Title: Trigeminal ganglion proteome after infraorbital nerve constriction injury in male rats

Male Sprague-Dawley rats had their infraorbital nerve, a sensory branch of the trigeminal nerve, loosely ligated through the mouth. This chronic constriction injury produces lasting facial hypersensitivity and is used to model trigeminal neuralgia. Trigeminal ganglia were collected seven days later and compared with those of sham-operated males.

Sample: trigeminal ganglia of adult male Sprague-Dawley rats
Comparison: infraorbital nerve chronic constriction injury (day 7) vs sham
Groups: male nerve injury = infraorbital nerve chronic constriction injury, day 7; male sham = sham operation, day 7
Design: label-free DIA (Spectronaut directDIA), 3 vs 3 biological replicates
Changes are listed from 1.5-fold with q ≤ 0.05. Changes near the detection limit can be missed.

Of 4811 proteins compared, 6 were higher and none lower in “male nerve injury” than in “male sham”.

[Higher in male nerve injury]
Stmn2: 2.6x, 3/3 agree
Ormdl3: 2.2x, 3/3 agree
Hspb1: 2.2x, 3/3 agree
C1qc: 2.2x, 3/3 agree
Tnik: 1.9x, 3/3 agree
Vwa5a: 1.6x, 3/3 agree

Stathmin-2 and heat shock protein beta-1 rise after injury, consistent with the regenerative and stress response of sensory neurons whose axons were damaged. Higher complement C1q subunit C suggests activation of the classical complement pathway; C1q is typically produced by macrophages within the ganglion.